Title: Drosophila melanogaster Hsc70-3 Endoplasmic reticulum chaperone BiP [P29844]

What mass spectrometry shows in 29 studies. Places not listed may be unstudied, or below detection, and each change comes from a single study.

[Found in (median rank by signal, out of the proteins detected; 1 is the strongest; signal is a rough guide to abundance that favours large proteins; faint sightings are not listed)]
  S2R+ cells: rank 8 of 4200 (1 study)
  S2 cells: rank 13 of 1400 (1 study)
  prepupa: rank 30 of 6900 (1 study)
  male accessory gland: rank 14 of 1500 (1 study)
  S2 cells (Drosophila melanogaster with Cricket paralysis virus): rank 12 of 750 (2 studies, 10 to 13)
  testis: rank 54 of 5700 (1 study)
  midgut: rank 35 of 1400 (3 studies, 32 to 170)
  larva: rank 68 of 5100 (2 studies, 40 to 95)
  embryo: rank 39 of 1600 (1 study)
  trachea: rank 28 of 700 (1 study)
  flight muscle: rank 64 of 2200 (1 study)
  head: rank 160 of 4600 (4 studies, 60 to 460)
  whole body: rank 120 of 2500 (4 studies, 77 to 190)
  female reproductive tract: rank 170 of 1700 (1 study)
  preblastoderm embryo extract: rank 370 of 2500 (1 study)

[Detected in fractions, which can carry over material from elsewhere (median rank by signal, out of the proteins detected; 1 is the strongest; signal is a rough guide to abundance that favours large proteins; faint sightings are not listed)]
  S2 cells, lipid droplets: rank 1 of 4100 (1 study)
  L2-4 cells, soluble nuclear extract: rank 15 of 3800 (1 study)
  L2-4 cells, chromatin: rank 16 of 3400 (1 study)
  L2-4 cells, membranes: rank 23 of 3900 (1 study)
  L2-4 cells, final pellet: rank 110 of 3300 (1 study)
  L2-4 cells, cytoplasm: rank 110 of 3300 (1 study)
  embryo, nucleus: rank 150 of 3600 (1 study)
  brain, mitochondria: rank 130 of 2000 (1 study)
  ovarian somatic cells, chromatin: rank 95 of 690 (1 study)
  Kc167 cells, nucleus: rank 220 of 3600 (1 study)
  embryo, nuclear matrix: rank 180 of 1300 (1 study)

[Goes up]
  P. entomophila infection (6 h) vs uninfected [dissected guts of adult male Drosophila melanogaster]: 1.8x (n=5)
  P. entomophila infection (16 h) vs uninfected [dissected guts of adult male Drosophila melanogaster]: 2x (n=5)
  P. entomophila infection (16 h) vs uninfected [dissected guts of adult female Drosophila melanogaster]: 2.6x (n=5)
  salm knockdown vs wild type [indirect flight muscles of adult Drosophila melanogaster]: 3x (n=2)

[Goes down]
  POLγ exonuclease-deficient mtDNA mutator vs tamas wild-type control [fat body of third instar Drosophila melanogaster larvae]: 1.7x (n=4)

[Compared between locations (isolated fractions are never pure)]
  jump muscle vs flight muscle [Drosophila melanogaster]: 2.8x higher (n=2)